# Vibrio cholerae Chaperone protein HtpG (htpG)

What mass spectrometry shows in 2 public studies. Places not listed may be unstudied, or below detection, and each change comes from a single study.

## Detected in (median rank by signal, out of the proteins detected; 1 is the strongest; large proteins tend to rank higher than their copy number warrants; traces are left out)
cultured cells: #3 of 2200 (1 study)

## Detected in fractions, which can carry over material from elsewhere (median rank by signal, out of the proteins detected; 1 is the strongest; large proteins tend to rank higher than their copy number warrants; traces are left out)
cultured cells, membranes: #210 of 1700 (1 study)

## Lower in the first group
rpoN knockout vs wild type — Vibrio cholerae cells — 1.4× (n=4)
luxO knockout vs wild type — Vibrio cholerae cells — 1.4× (n=4)